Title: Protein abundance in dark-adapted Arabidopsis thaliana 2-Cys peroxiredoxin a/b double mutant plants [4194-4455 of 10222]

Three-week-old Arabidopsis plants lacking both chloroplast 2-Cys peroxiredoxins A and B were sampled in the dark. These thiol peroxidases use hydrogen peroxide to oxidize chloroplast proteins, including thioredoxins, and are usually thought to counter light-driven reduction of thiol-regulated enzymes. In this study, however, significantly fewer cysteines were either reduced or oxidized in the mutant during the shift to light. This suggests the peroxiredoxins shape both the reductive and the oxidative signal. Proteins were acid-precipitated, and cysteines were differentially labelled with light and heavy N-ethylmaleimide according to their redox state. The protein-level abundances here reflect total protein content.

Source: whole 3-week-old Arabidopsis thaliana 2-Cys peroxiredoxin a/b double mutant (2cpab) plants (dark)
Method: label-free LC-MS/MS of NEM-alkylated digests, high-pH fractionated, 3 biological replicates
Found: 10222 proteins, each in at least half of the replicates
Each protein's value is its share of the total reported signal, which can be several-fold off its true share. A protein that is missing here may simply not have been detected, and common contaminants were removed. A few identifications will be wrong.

SDC (Serine decarboxylase): 23 ppm; NDC1 (Alternative NAD(P)H-ubiquinone oxidoreductase C1, chloroplastic/mitochondrial): 23 ppm; RPL6B (Large ribosomal subunit protein eL6y): 23 ppm, found in 2 of 3; AT3G19340 (Aminopeptidase (DUF3754)): 23 ppm; At1g61100 (Disease resistance protein (TIR class)): 23 ppm; CRYD (Cryptochrome DASH, chloroplastic/mitochondrial): 23 ppm; SPD1 (Protein SEEDLING PLASTID DEVELOPMENT 1): 23 ppm; At1g73940 (At1g73940/F2P9_19): 23 ppm; NF-YC11 (At3g12480/MQC3.32): 23 ppm; CAMTA6 (Calmodulin-binding transcription activator): 23 ppm; SCL5 (Scarecrow-like 5): 23 ppm; NCT (Nicastrin): 23 ppm; DRT102 (DNA damage-repair/toleration protein DRT102): 23 ppm; At1g23400 (CRS2-associated factor 2, chloroplastic): 23 ppm; MSJ1.9 (2-nitropropane dioxygenase-like protein): 23 ppm; PDS5A (Sister chromatid cohesion protein PDS5 homolog A): 23 ppm; At1g64500 (F1N19.7): 23 ppm.
ATNCER2 (Neutral ceramidase): 23 ppm; ABCF3 (ABC transporter F family member 3): 23 ppm; TRX4 (Thioredoxin H4): 23 ppm; At3g18295 (At3g18295): 23 ppm; IPS1 (Inositol-3-phosphate synthase isozyme 1): 23 ppm; PAL2 (Phenylalanine ammonia-lyase 2): 23 ppm; VPS24-1 (Vacuolar protein sorting-associated protein 24 homolog 1): 23 ppm; VPS51 (Vacuolar protein sorting-associated protein 51 homolog): 23 ppm; IBR3 (Probable acyl-CoA dehydrogenase IBR3): 23 ppm; At4g18740 (Rho termination factor): 22 ppm; DME (Transcriptional activator DEMETER): 22 ppm; HSR4 (Protein HYPER-SENSITIVITY-RELATED 4): 22 ppm; CRK10 (Cysteine-rich receptor-like protein kinase 10): 22 ppm; PCMP-H66 (Pentatricopeptide repeat-containing protein At2g15690, mitochondrial): 22 ppm; NDB1 (External alternative NAD(P)H-ubiquinone oxidoreductase B1, mitochondrial): 22 ppm; RPA1A (Replication protein A subunit): 22 ppm; AHP3 (Histidine-containing phosphotransfer protein 3): 22 ppm.
PER17 (Peroxidase 17): 22 ppm; OXA1L (Mitochondrial inner membrane protein OXA1-like): 22 ppm; At3g01160 (Pre-rRNA-processing ESF1-like protein): 22 ppm; SCL33 (Serine/arginine-rich SC35-like splicing factor SCL33): 22 ppm; At5g66420 (AT5G66420 protein): 22 ppm; EMB1417 (Pentatricopeptide repeat-containing protein At4g21190): 22 ppm; At5g14430 (Methyltransferase): 22 ppm; emb2444 (Putative spliceosome-associated protein): 22 ppm; AATP2 (ADP,ATP carrier protein 2, chloroplastic): 22 ppm; AT3G21140 (Pyridoxamine 5'-phosphate oxidase family protein): 22 ppm; EXO70B1 (Exocyst complex component EXO70B1): 22 ppm; At4g02370 (AT4g02370 protein): 22 ppm; UBP24 (Ubiquitin carboxyl-terminal hydrolase 24): 22 ppm; At1g35780 (At1g35780/F14D7_9): 22 ppm; C7A10.860 (Uncharacterized protein At4g36500): 22 ppm; NAGLU (Alpha-N-acetylglucosaminidase): 22 ppm; ALIS1 (ALA-interacting subunit 1): 22 ppm.
SEC3A (Exocyst complex component SEC3A): 22 ppm; At3g02740 (Eukaryotic aspartyl protease family protein): 22 ppm; At3g03070 (NADH dehydrogenase [ubiquinone] iron-sulfur protein 6, mitochondrial): 22 ppm; STR16 (Thiosulfate sulfurtransferase 16, chloroplastic): 22 ppm; At2g18900 (Transducin/WD40 repeat-like superfamily protein): 22 ppm; ATAB2 (Protein TAB2 homolog, chloroplastic): 22 ppm; At1g06060 (LisH and RanBPM domains containing protein): 22 ppm; COG6 (Conserved oligomeric Golgi complex subunit 6): 22 ppm; At3g08780 (AT3G08780 protein): 22 ppm; ERO2 (Endoplasmic reticulum oxidoreductins 2): 22 ppm; MSF19.3 (U4/U6.U5 small nuclear ribonucleoprotein): 22 ppm; SRF7 (STRUBBELIG-receptor family 7): 22 ppm; EXPA6 (Expansin-A6): 22 ppm; AP22.66 (AT4g36960/C7A10_400): 22 ppm; PPH1 (Protein phosphatase 2C 57): 22 ppm; HDT4 (Histone deacetylase HDT4): 22 ppm; At5g22040 (At5g22040): 22 ppm.
RABF2B (Ras-related protein RABF2b): 22 ppm; At5g11680 (Classical AGP protein): 22 ppm; WHY2 (Single-stranded DNA-binding protein WHY2, mitochondrial): 22 ppm; CXE8 (Probable carboxylesterase 8): 22 ppm; TYRAAT2 (Arogenate dehydrogenase 2, chloroplastic): 22 ppm; CBC2 (Serine/threonine-protein kinase 52): 22 ppm; NTR1 (Thioredoxin reductase 1, mitochondrial): 22 ppm; At1g28580 (GDSL esterase/lipase At1g28580): 22 ppm; SERK4 (Somatic embryogenesis receptor kinase 4): 22 ppm; SLP2 (At5g54100): 22 ppm; POK1 (Phragmoplast orienting kinesin 1): 22 ppm; At4g31810 (Small ribosomal subunit protein mS47): 22 ppm; RRP6L1 (Polynucleotidyl transferase, ribonuclease H fold protein with HRDC domain-containing protein): 22 ppm; BOLA2 (Protein BOLA2): 22 ppm; At1g30910 (F17F8.22): 22 ppm; UGD3 (UDP-glucose 6-dehydrogenase 3): 22 ppm; HISN5B (Imidazoleglycerol-phosphate dehydratase): 22 ppm.
At2g38000 (Chaperone protein dnaJ-like protein): 22 ppm; RABE1D (Ras-related protein RABE1d): 22 ppm; BAG4 (BAG family molecular chaperone regulator 4): 22 ppm; RBX1A (RING-box protein 1a): 22 ppm; MSR1 (Protein MANNAN SYNTHESIS-RELATED 1): 22 ppm; RAN4 (GTP-binding nuclear protein Ran-4): 22 ppm; At2g01810 (PHD finger protein At2g01810): 22 ppm; At1g64880 (At1g64880): 22 ppm; At3g62310 (Probable pre-mRNA-splicing factor ATP-dependent RNA helicase DEAH2): 22 ppm; At4g37550 (AT4G37550 protein): 22 ppm; F24B22.110 (Embryonic abundant protein-like): 22 ppm; GCD1 (Small ribosomal subunit protein mS75): 22 ppm; At5g10880 (proline--tRNA ligase): 22 ppm; TUBA1 (Tubulin alpha-1 chain): 22 ppm; At4g27450 (AT4g27450/F27G19_50): 22 ppm; At5g58770 (Dehydrodolichyl diphosphate synthase 2): 22 ppm; RPS12 (Small ribosomal subunit protein uS12m): 22 ppm.
At5g08420 (KRR1 small subunit processome component): 22 ppm; VAMP724 (Vesicle-associated membrane protein 724): 22 ppm; RIN4 (RPM1-interacting protein 4): 22 ppm; ARP4 (Actin-related protein 4): 22 ppm; gene1500 (Arginine-aspartate-rich RNA binding protein-like): 22 ppm; At5g01750 (Protein LURP-one-related 15): 22 ppm; FZL (Probable transmembrane GTPase FZO-like, chloroplastic): 22 ppm; Z-ISO (15-cis-zeta-carotene isomerase, chloroplastic): 22 ppm; SAC9 (Probable phosphoinositide phosphatase SAC9): 22 ppm; AT4G08810.1 (O-fucosyltransferase family protein): 22 ppm; At5g22080/T6G21_190 (Chaperone DnaJ-domain superfamily protein): 22 ppm; At5g19860 (At5g19860): 22 ppm; PHR2 (Blue-light photoreceptor PHR2): 22 ppm; At1g15270 (F9L1.21 protein): 22 ppm; FHY (Bifunctional riboflavin kinase/FMN phosphatase): 22 ppm; At3g11560 (AT3G11560 protein): 22 ppm; ECT7 (Evolutionarily conserved C-terminal region 7): 22 ppm.
AT2G33180 (Uncharacterized protein At2g33180): 22 ppm; pde194 (Methionyl-tRNA formyltransferase): 22 ppm; VIP4 (Protein LEO1 homolog): 22 ppm; CASP (Protein CASP): 22 ppm; RSW3 (Glycosyl hydrolases family 31 protein): 22 ppm; PYD3 (Beta-ureidopropionase): 22 ppm; PAE3 (Pectin acetylesterase 3): 22 ppm; GRV2 (DnaJ homolog subfamily C GRV2): 22 ppm; At1g58280 (Phosphoglycerate mutase family protein): 22 ppm; AS1 (Transcription factor AS1): 22 ppm; AUXILIN-LIKE3 (At1g21660): 22 ppm; At1g15480 (Pentatricopeptide repeat-containing protein At1g15480, mitochondrial): 22 ppm; DAPB3 (Dihydrodipicolinate reductase-like protein CRR1, chloroplastic): 22 ppm; DSP3 (Inositol diphosphatase DSP3): 22 ppm; At2g01600 (Putative clathrin assembly protein At2g01600): 22 ppm; SUN1 (SUN domain-containing protein 1): 22 ppm; At1g27020 (Plant/protein): 22 ppm.
EGY1 (Probable zinc metalloprotease EGY1, chloroplastic): 22 ppm; PVA22 (Vesicle-associated protein 2-2): 22 ppm; At2g42150 (DNA-binding bromodomain-containing protein): 22 ppm; PRP38 (Pre-mRNA-splicing factor 38): 22 ppm; MMT1 (Methionine S-methyltransferase): 22 ppm; VSR4 (Vacuolar-sorting receptor 4): 22 ppm; At5g27330 (Prefoldin chaperone subunit family protein): 22 ppm; At4g35785 (RNA-binding (RRM/RBD/RNP motifs) family protein): 21 ppm; GAD4 (Glutamate decarboxylase): 21 ppm; CELLULOSE (4a-hydroxytetrahydrobiopterin dehydratase): 21 ppm; At2g44730 (Alcohol dehydrogenase transcription factor Myb/SANT-like family protein): 21 ppm; CDKC-2 (Cyclin-dependent kinase C-2): 21 ppm; NAT6 (Nucleobase-ascorbate transporter 6): 21 ppm; RPS16-2 (Small ribosomal subunit protein bS16m/bS16c): 21 ppm; AT2G35440 (Catalytic/ hydrolase): 21 ppm; At1g48200 (At1g48200): 21 ppm; RPT6B (26S proteasome regulatory subunit 8 homolog B): 21 ppm.
At4g12980 (Cytochrome b561 and DOMON domain-containing protein At4g12980): 21 ppm; At2g20930 (Trafficking protein particle complex subunit 2-like protein): 21 ppm; At5g10020 (Probable inactive receptor kinase At5g10020): 21 ppm; EXL4 (Protein EXORDIUM-like 4): 21 ppm; At1g18070 (Eukaryotic peptide chain release factor GTP-binding subunit): 21 ppm; MNC17.12 (Myosin heavy chain-like protein): 21 ppm; At1g80930 (At1g80930/F23A5_23): 21 ppm; UBC1 (Ubiquitin-conjugating enzyme E2 1): 21 ppm; CDA1 (Cytidine deaminase 1): 21 ppm; PME34 (Pectinesterase): 21 ppm; At2g45730 (tRNA (adenine(58)-N(1))-methyltransferase non-catalytic subunit TRM6): 21 ppm; VFP5 (Sequence-specific DNA binding transcription factor): 21 ppm; PRP31 (U4/U6 small nuclear ribonucleoprotein Prp31 homolog): 21 ppm; At1g01350 (Zinc finger CCCH domain-containing protein 1): 21 ppm; At1g04945 (HIT-type Zinc finger family protein): 21 ppm, found in 2 of 3; EML3 (Protein EMSY-LIKE 3): 21 ppm; At2g20830 (Folic acid binding / transferase): 21 ppm.
ILL2 (IAA-amino acid hydrolase ILR1-like 2): 21 ppm; MKP11.4 (Endoplasmic reticulum transmembrane protein): 21 ppm; SMO4 (Ribosome biogenesis protein NOP53): 21 ppm; At4g13550 (Putative triglyceride lipase): 21 ppm; At3g02650 (Small ribosomal subunit protein mS80 (rPPR6)): 21 ppm; EMB2001 (GTP-binding protein At2g22870): 21 ppm; At3g15290 (3-hydroxyacyl-CoA dehydrogenase family protein): 21 ppm; ATU2AF65A (Splicing factor U2af large subunit): 21 ppm; TFIIB1 (Transcription initiation factor IIB-1): 21 ppm; AIG2C (Protein AIG2 C): 21 ppm; LPAT1 (1-acyl-sn-glycerol-3-phosphate acyltransferase LPAT1, chloroplastic): 21 ppm; HISN7 (Bifunctional phosphatase IMPL2, chloroplastic): 21 ppm; AT3G07460 (Uncharacterized protein At3g07460): 21 ppm; FAP3 (Fatty-acid-binding protein 3, chloroplastic): 21 ppm; At4g18810 (At4g18810): 21 ppm; ACBP6 (Acyl-CoA-binding domain-containing protein 6): 21 ppm; MSN9.9 (At5g40190): 21 ppm.
DHDPS2 (4-hydroxy-tetrahydrodipicolinate synthase 2, chloroplastic): 21 ppm; At1g15320 (Seed dormancy control protein): 21 ppm; PXM16 (Insulin-degrading enzyme-like 1, peroxisomal): 21 ppm; DIN10 (galactinol--sucrose galactosyltransferase): 21 ppm; At4g32610 (Copper ion binding protein): 21 ppm; REIL2 (Cytoplasmic 60S subunit biogenesis factor REI1 homolog 2): 21 ppm; D6PK (Serine/threonine-protein kinase D6PK): 21 ppm; At5g02280 (Trafficking protein particle complex subunit): 21 ppm; CYP79B2 (Cytochrome P450, family 79, subfamily B, polypeptide 2): 21 ppm; PPA1 (Soluble inorganic pyrophosphatase 1): 21 ppm; At1g01730 (T1N6.14 protein): 21 ppm; RPS15AE (Small ribosomal subunit protein uS8my): 21 ppm; SECE1 (Preprotein translocase subunit SECE1): 21 ppm; At5g01780 (2-oxoglutarate-dependent dioxygenase family protein): 21 ppm; Peroxidase (Peroxidase 47): 21 ppm; UGT74F2 (UDP-glycosyltransferase 74F2): 21 ppm; UGT79B2 (UDP-glycosyltransferase 79B2): 21 ppm.
LDOX (Leucoanthocyanidin dioxygenase): 21 ppm; BCCP2 (Biotin carboxyl carrier protein of acetyl-CoA carboxylase 2, chloroplastic): 21 ppm; BHLH128 (Transcription factor bHLH128): 21 ppm; basic (Basic-leucine zipper (BZIP) transcription factor family protein): 21 ppm; XYL2 (Putative alpha-xylosidase 2): 21 ppm; At1g15860 (Defective in cullin neddylation protein): 21 ppm; CESA1 (Cellulose synthase A catalytic subunit 1 [UDP-forming]): 21 ppm; CPN60A2 (Chaperonin 60 subunit alpha 2, chloroplastic): 21 ppm; MVD1 (Diphosphomevalonate decarboxylase MVD1, peroxisomal): 21 ppm; FLDH (NAD(P)-binding Rossmann-fold superfamily protein): 21 ppm; At1g24800 (F-box/kelch-repeat protein At1g24800): 21 ppm; CCB2 (Protein COFACTOR ASSEMBLY OF COMPLEX C SUBUNIT B CCB2, chloroplastic): 21 ppm; RH27 (DEAD-box ATP-dependent RNA helicase 27): 21 ppm; APA3 (Aspartic proteinase A3): 21 ppm; DEX1 (Protein DEFECTIVE IN EXINE FORMATION 1): 21 ppm; BAS1 (2-Cys peroxiredoxin BAS1, chloroplastic): 21 ppm; MQN23.12 (ENTH/VHS family protein): 21 ppm.
SRL1 (Pre-mRNA splicing factor SR-like 1): 21 ppm; At5g49945 (Uncharacterized protein At5g49945): 21 ppm; ISTL2 (At1g25420/F2J7_16): 21 ppm; CXE5 (Probable carboxylesterase 5): 21 ppm; CKA4 (Casein kinase II subunit alpha-4, chloroplastic): 21 ppm; FLN2 (Fructokinase-like 2, chloroplastic): 21 ppm; AT4G11860 (FAM63A-like protein (DUF544)): 21 ppm; At3g15160 (AP-5 complex subunit zeta-1): 21 ppm; LECRK41 (L-type lectin-domain containing receptor kinase IV.1): 21 ppm; MNS2 (Mannosyl-oligosaccharide 1,2-alpha-mannosidase MNS2): 21 ppm; HY5 (Transcription factor HY5): 21 ppm; EIN2 (Ethylene-insensitive protein 2): 21 ppm; MUL8.23 (Uncharacterized protein At5g39530): 21 ppm; NOA1 (NO-associated protein 1, chloroplastic/mitochondrial): 21 ppm; GRP23 (Pentatricopeptide repeat-containing protein At1g10270): 21 ppm; MSJ1.22 (fructose-bisphosphatase): 21 ppm; At3g02710 (ARM repeat superfamily protein): 21 ppm.
At5g48380 (Probably inactive leucine-rich repeat receptor-like protein kinase At5g48380): 21 ppm; DL3860C (Adenylyl cyclase): 21 ppm; At3g22845 (Transmembrane emp24 domain-containing protein p24beta3): 21 ppm; ABCB1 (ABC transporter B family member 1): 21 ppm; At1g70340: 21 ppm; At3g25680 (SLH domain protein): 21 ppm; FTSHI5 (Probable inactive ATP-dependent zinc metalloprotease FTSHI 5, chloroplastic): 21 ppm; GLU2 (Ferredoxin-dependent glutamate synthase 2, chloroplastic): 21 ppm; PAL3 (Phenylalanine ammonia-lyase): 21 ppm; LACS8 (Long chain acyl-CoA synthetase 8): 21 ppm; MAH20.13 (Pyruvate kinase): 21 ppm; SEC6 (Exocyst complex component SEC6): 20 ppm; DCL4 (Dicer-like 4): 20 ppm; PHT2-1 (Inorganic phosphate transporter 2-1, chloroplastic): 20 ppm; TOL5 (TOM1-like protein 5): 20 ppm; T17J13.200 (RING-type E3 ubiquitin transferase): 20 ppm; At4g03120 (U1 small nuclear ribonucleoprotein C): 20 ppm.
At5g44710 (37S ribosomal protein S27): 20 ppm; At1g63310/F9N12_7 (Uncharacterized protein At1g63310): 20 ppm; GRIP (Protein GRIP): 20 ppm; ISCA (Iron-sulfur assembly protein IscA, chloroplastic): 20 ppm; ATG8F (Autophagy-related protein 8f): 20 ppm; RF4 (Putative E3 ubiquitin-protein ligase RF4): 20 ppm; At4g32940 (Vacuolar-processing enzyme gamma-isozyme): 20 ppm.